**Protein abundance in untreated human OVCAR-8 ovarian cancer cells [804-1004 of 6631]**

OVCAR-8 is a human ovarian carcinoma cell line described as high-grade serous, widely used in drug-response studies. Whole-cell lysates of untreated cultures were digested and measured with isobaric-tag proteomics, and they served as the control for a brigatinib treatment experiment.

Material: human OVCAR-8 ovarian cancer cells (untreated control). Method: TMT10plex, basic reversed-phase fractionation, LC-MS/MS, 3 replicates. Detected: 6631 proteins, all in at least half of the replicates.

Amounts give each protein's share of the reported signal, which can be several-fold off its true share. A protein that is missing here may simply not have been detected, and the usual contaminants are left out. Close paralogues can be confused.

gene,accession,name,share (%)
MYH16/KHDRBS2/KHDRBS1/…,Q9H6N6,Putative uncharacterized protein MYH16,0.029
FXR1,P51114,RNA-binding protein FXR1,0.029
MYO1E,Q12965,Unconventional myosin-Ie,0.029
ALDH9A1,P49189,4-trimethylaminobutyraldehyde dehydrogenase,0.028
TSFM,P43897,"Elongation factor Ts, mitochondrial",0.028
CUL5,Q93034,Cullin-5,0.028
CARS1,P49589,"Cysteine--tRNA ligase, cytoplasmic",0.028
INPP5D/INPPL1,Q92835,"Phosphatidylinositol 3,4,5-trisphosphate 5-phosphatase 1",0.028
EPS15,P42566,Epidermal growth factor receptor substrate 15,0.028
WAPL,Q7Z5K2,Wings apart-like protein homolog,0.028
TMSB10,P63313,Thymosin beta-10,0.028
PTPRF,P10586,Receptor-type tyrosine-protein phosphatase F,0.028
HNRNPH3,P31942,Heterogeneous nuclear ribonucleoprotein H3,0.028
UBA3,Q8TBC4,NEDD8-activating enzyme E1 catalytic subunit,0.028
LRBA,P50851,Lipopolysaccharide-responsive and beige-like anchor protein,0.028
PSMD11,O00231,26S proteasome non-ATPase regulatory subunit 11,0.028
DLGAP5,Q15398,Disks large-associated protein 5,0.028
SCRN1,Q12765,Secernin-1,0.028
AGK,Q53H12,"Acylglycerol kinase, mitochondrial",0.028
GSTO1,P78417,Glutathione S-transferase omega-1,0.028
PPFIA1,Q13136,Liprin-alpha-1,0.028
CBR1,P16152,Carbonyl reductase [NADPH] 1,0.028
ANXA7,P20073,Annexin A7,0.028
PARK7,Q99497,Parkinson disease protein 7,0.028
RRP1B,Q14684,Ribosomal RNA processing protein 1 homolog B,0.028
ANKRD27,Q96NW4,Ankyrin repeat domain-containing protein 27,0.028
PWP1,Q13610,Periodic tryptophan protein 1 homolog,0.028
DPP3,Q9NY33,Dipeptidyl peptidase 3,0.028
STT3A,P46977,Dolichyl-diphosphooligosaccharide--protein glycosyltransferase subunit STT3A,0.028
ADK,P55263,Adenosine kinase,0.028
TAGLN,Q01995,Transgelin,0.028
NEFH,P12036,Neurofilament heavy polypeptide,0.028
SNW1,Q13573,SNW domain-containing protein 1,0.028
THOC2,Q8NI27,THO complex subunit 2,0.028
RPL7,P18124,Large ribosomal subunit protein uL30,0.028
SEC16A,O15027,Protein transport protein Sec16A,0.028
SRP68,Q9UHB9,Signal recognition particle subunit SRP68,0.028
ZCCHC8,Q6NZY4,Zinc finger CCHC domain-containing protein 8,0.028
PDLIM5,Q96HC4,PDZ and LIM domain protein 5,0.028
TUBB3,Q13509,Tubulin beta-3 chain,0.028
DDX24,Q9GZR7,ATP-dependent RNA helicase DDX24,0.028
KIF23,Q02241,Kinesin-like protein KIF23,0.028
PSMD3,O43242,26S proteasome non-ATPase regulatory subunit 3,0.028
PHB1,P35232,Prohibitin 1,0.028
SDHA,P31040,"Succinate dehydrogenase [ubiquinone] flavoprotein subunit, mitochondrial",0.027
PDS5A,Q29RF7,Sister chromatid cohesion protein PDS5 homolog A,0.027
SLC25A6,P12236,ADP/ATP translocase 3,0.027
POLR2B,P30876,DNA-directed RNA polymerase II subunit RPB2,0.027
RPL27,P61353,Large ribosomal subunit protein eL27,0.027
ROCK1,Q13464,Rho-associated protein kinase 1,0.027
SRSF1,Q07955,Serine/arginine-rich splicing factor 1,0.027
RSF1,Q96T23,Remodeling and spacing factor 1,0.027
UFM1,P61960,Ubiquitin-fold modifier 1,0.027
KIFC1,Q9BW19,Kinesin-like protein KIFC1,0.027
SUCLA2,Q9P2R7,"Succinate--CoA ligase [ADP-forming] subunit beta, mitochondrial",0.027
CSNK2A3/CSNK2A1,Q8NEV1,Casein kinase II subunit alpha 3,0.027
LIG1,P18858,DNA ligase 1,0.027
RPL19,P84098,Large ribosomal subunit protein eL19,0.027
DNAJC8,O75937,DnaJ homolog subfamily C member 8,0.027
RRP12,Q5JTH9,RRP12-like protein,0.027
SH3PXD2B,A1X283,SH3 and PX domain-containing protein 2B,0.027
CBX1,P83916,Chromobox protein homolog 1,0.027
PRPF3,O43395,U4/U6 small nuclear ribonucleoprotein Prp3,0.027
BAZ1B,Q9UIG0,Tyrosine-protein kinase BAZ1B,0.027
ELOC,Q15369,Elongin-C,0.027
ELAVL1,Q15717,ELAV-like protein 1,0.027
PES1,O00541,Pescadillo homolog,0.027
PDHA1/PDHA2,P08559,"Pyruvate dehydrogenase E1 component subunit alpha, somatic form, mitochondrial",0.027
COPS4,Q9BT78,COP9 signalosome complex subunit 4,0.027
PITRM1,Q5JRX3,"Presequence protease, mitochondrial",0.027
TUBG1/TUBG2,P23258,Tubulin gamma-1 chain,0.027
SQSTM1,Q13501,Sequestosome-1,0.027
CDH2,P19022,Cadherin-2,0.027
CIAPIN1,Q6FI81,Anamorsin,0.027
RPS26/RPS26P11,P62854,Small ribosomal subunit protein eS26,0.027
PPP6R3,Q5H9R7,Serine/threonine-protein phosphatase 6 regulatory subunit 3,0.027
ARHGEF1,Q92888,Rho guanine nucleotide exchange factor 1,0.027
FEN1,P39748,Flap endonuclease 1,0.027
PDS5B,Q9NTI5,Sister chromatid cohesion protein PDS5 homolog B,0.026
ERLIN2,O94905,Erlin-2,0.026
DHX38,Q92620,Pre-mRNA-splicing factor ATP-dependent RNA helicase PRP16,0.026
CIP2A,Q8TCG1,Protein CIP2A,0.026
CUL2,Q13617,Cullin-2,0.026
ANKRD17,O75179,Ankyrin repeat domain-containing protein 17,0.026
GNL2,Q13823,Nucleolar GTP-binding protein 2,0.026
IDE,P14735,Insulin-degrading enzyme,0.026
KPNA1,P52294,Importin subunit alpha-5,0.026
ALCAM,Q13740,CD166 antigen,0.026
SAMHD1,Q9Y3Z3,Deoxynucleoside triphosphate triphosphohydrolase SAMHD1,0.026
BAZ1A,Q9NRL2,Bromodomain adjacent to zinc finger domain protein 1A,0.026
CAPNS2/CAPNS1,Q96L46,Calpain small subunit 2,0.026
ARPC2,O15144,Actin-related protein 2/3 complex subunit 2,0.026
RABGAP1,Q9Y3P9,Rab GTPase-activating protein 1,0.026
UGP2,Q16851,UTP--glucose-1-phosphate uridylyltransferase,0.026
HM13,Q8TCT9,Signal peptide peptidase,0.026
RNF40,O75150,E3 ubiquitin-protein ligase BRE1B,0.026
ALDH7A1,P49419,Alpha-aminoadipic semialdehyde dehydrogenase,0.026
VRK1,Q99986,Serine/threonine-protein kinase VRK1,0.026
KARS1,Q15046,Lysine--tRNA ligase,0.026
STOML2,Q9UJZ1,"Stomatin-like protein 2, mitochondrial",0.026
CTNND1,O60716,Catenin delta-1,0.026
VAT1,Q99536,Synaptic vesicle membrane protein VAT-1 homolog,0.026
DDX10,Q13206,Probable ATP-dependent RNA helicase DDX10,0.026
GTF3C4,Q9UKN8,General transcription factor 3C polypeptide 4,0.026
SUB1,P53999,Activated RNA polymerase II transcriptional coactivator p15,0.026
ADRM1,Q16186,Proteasomal ubiquitin receptor ADRM1,0.026
ECHS1,P30084,"Enoyl-CoA hydratase, mitochondrial",0.026
FHL1,Q13642,Four and a half LIM domains protein 1,0.026
TBCA,O75347,Tubulin-specific chaperone A,0.026
CSRP1,P21291,Cysteine and glycine-rich protein 1,0.026
GDA,Q9Y2T3,Guanine deaminase,0.026
TACC1,O75410,Transforming acidic coiled-coil-containing protein 1,0.026
MAPRE1,Q15691,Microtubule-associated protein RP/EB family member 1,0.026
LUC7L2,Q9Y383,Putative RNA-binding protein Luc7-like 2,0.026
PLCG1,P19174,"1-phosphatidylinositol 4,5-bisphosphate phosphodiesterase gamma-1",0.026
POLR1A,O95602,DNA-directed RNA polymerase I subunit RPA1,0.026
PCM1,Q15154,Pericentriolar material 1 protein,0.026
ELAC2,Q9BQ52,Zinc phosphodiesterase ELAC protein 2,0.026
RPS6KA1,Q15418,Ribosomal protein S6 kinase alpha-1,0.026
RAB3GAP1,Q15042,Rab3 GTPase-activating protein catalytic subunit,0.026
S100A10,P60903,Protein S100-A10,0.026
TGFBI,Q15582,Transforming growth factor-beta-induced protein ig-h3,0.026
DNAJC9,Q8WXX5,DnaJ homolog subfamily C member 9,0.026
CUL1,Q13616,Cullin-1,0.026
WDR44,Q5JSH3,WD repeat-containing protein 44,0.026
CCDC6,Q16204,Coiled-coil domain-containing protein 6,0.026
NDC80,O14777,Kinetochore protein NDC80 homolog,0.026
MACROH2A1,O75367,Core histone macro-H2A.1,0.025
HEATR1,Q9H583,HEAT repeat-containing protein 1,0.025
DPP9,Q86TI2,Dipeptidyl peptidase 9,0.025
ADSL,P30566,Adenylosuccinate lyase,0.025
NALCN,Q8IZF0,Sodium leak channel NALCN,0.025
PRMT5,O14744,Protein arginine N-methyltransferase 5,0.025
RPL35,P42766,Large ribosomal subunit protein uL29,0.025
RAC1,P63000,Ras-related C3 botulinum toxin substrate 1,0.025
PPP5C,P53041,Serine/threonine-protein phosphatase 5,0.025
SLC25A5,P05141,ADP/ATP translocase 2,0.025
GNAT1/GNAT2/GNAI2/…,P11488,Guanine nucleotide-binding protein G(t) subunit alpha-1,0.025
IK,Q13123,Protein Red,0.025
DNTTIP2,Q5QJE6,Deoxynucleotidyltransferase terminal-interacting protein 2,0.025
ARFGAP3,Q9NP61,ADP-ribosylation factor GTPase-activating protein 3,0.025
APEH,P13798,Acylamino-acid-releasing enzyme,0.025
PAK2,Q13177,Serine/threonine-protein kinase PAK 2,0.025
SMARCA4,P51532,SWI/SNF-related matrix-associated actin-dependent regulator of chromatin subfamily A member 4,0.025
TM9SF2,Q99805,Transmembrane 9 superfamily member 2,0.025
RALY,Q9UKM9,RNA-binding protein Raly,0.025
SPECC1L,Q69YQ0,Cytospin-A,0.025
RPS15A,P62244,Small ribosomal subunit protein uS8,0.025
RPL13AP3/RPL13A,Q6NVV1,Putative ribosomal protein uL13-like,0.025
GTF3C1,Q12789,General transcription factor 3C polypeptide 1,0.025
GPRIN1,Q7Z2K8,G protein-regulated inducer of neurite outgrowth 1,0.025
NUP88,Q99567,Nuclear pore complex protein Nup88,0.025
PSMA4,P25789,Proteasome subunit alpha type-4,0.025
TM9SF3,Q9HD45,Transmembrane 9 superfamily member 3,0.025
GOLGA2,Q08379,Golgin subfamily A member 2,0.025
IL18,Q14116,Interleukin-18,0.025
CLINT1,Q14677,Clathrin interactor 1,0.025
VPS13A,Q96RL7,Intermembrane lipid transfer protein VPS13A,0.025
EIF3M,Q7L2H7,Eukaryotic translation initiation factor 3 subunit M,0.025
ACOT7L/ACOT7,Q6ZUV0,Putative cytosolic acyl coenzyme A thioester hydrolase-like,0.025
CPSF2,Q9P2I0,Cleavage and polyadenylation specificity factor subunit 2,0.025
EWSR1,Q01844,RNA-binding protein EWS,0.025
UBE2I,P63279,SUMO-conjugating enzyme UBC9,0.025
EPS15L1,Q9UBC2,Epidermal growth factor receptor substrate 15-like 1,0.025
NCAPG,Q9BPX3,Condensin complex subunit 3,0.025
HSD17B10,Q99714,3-hydroxyacyl-CoA dehydrogenase type-2,0.025
NSFL1C,Q9UNZ2,NSFL1 cofactor p47,0.025
GLRX3,O76003,Glutaredoxin-3,0.024
STAT1,P42224,Signal transducer and activator of transcription 1-alpha/beta,0.024
NMT1,P30419,Glycylpeptide N-tetradecanoyltransferase 1,0.024
OGT,O15294,UDP-N-acetylglucosamine--peptide N-acetylglucosaminyltransferase 110 kDa subunit,0.024
ITGAV,P06756,Integrin alpha-V,0.024
SIN3A,Q96ST3,Paired amphipathic helix protein Sin3a,0.024
MAT1A/MAT2A,Q00266,S-adenosylmethionine synthase isoform type-1,0.024
HMGCS1/HMGCS2,Q01581,"Hydroxymethylglutaryl-CoA synthase, cytoplasmic",0.024
SNX32/SNX6,Q86XE0,Sorting nexin-32,0.024
RPS12,P25398,Small ribosomal subunit protein eS12,0.024
TK1,P04183,"Thymidine kinase, cytosolic",0.024
NAE1,Q13564,NEDD8-activating enzyme E1 regulatory subunit,0.024
TPD52,P55327,Tumor protein D52,0.024
RBM28,Q9NW13,RNA-binding protein 28,0.024
PLCB3,Q01970,"1-phosphatidylinositol 4,5-bisphosphate phosphodiesterase beta-3",0.024
TRIP10,Q15642,Cdc42-interacting protein 4,0.024
PLAA,Q9Y263,Phospholipase A-2-activating protein,0.024
ANKFY1,Q9P2R3,Rabankyrin-5,0.024
CDK12/CDK15,Q9NYV4,Cyclin-dependent kinase 12,0.024
RPS16,P62249,Small ribosomal subunit protein uS9,0.024
YBX3,P16989,Y-box-binding protein 3,0.024
ZYX,Q15942,Zyxin,0.024
AIFM1,O95831,"Apoptosis-inducing factor 1, mitochondrial",0.024
DHX16,O60231,Pre-mRNA-splicing factor ATP-dependent RNA helicase DHX16,0.024
PSME2,Q9UL46,Proteasome activator complex subunit 2,0.024
UBE2O,Q9C0C9,(E3-independent) E2 ubiquitin-conjugating enzyme,0.024
RACGAP1,Q9H0H5,Rac GTPase-activating protein 1,0.024
MRPS27,Q92552,Small ribosomal subunit protein mS27,0.024
SMTN,P53814,Smoothelin,0.024
SEPTIN11,Q9NVA2,Septin-11,0.024
CNDP2,Q96KP4,Cytosolic non-specific dipeptidase,0.024
BAIAP2,Q9UQB8,BAR/IMD domain-containing adapter protein 2,0.024
PITPNB,P48739,Phosphatidylinositol transfer protein beta isoform,0.024
RPL18A,Q02543,Large ribosomal subunit protein eL20,0.024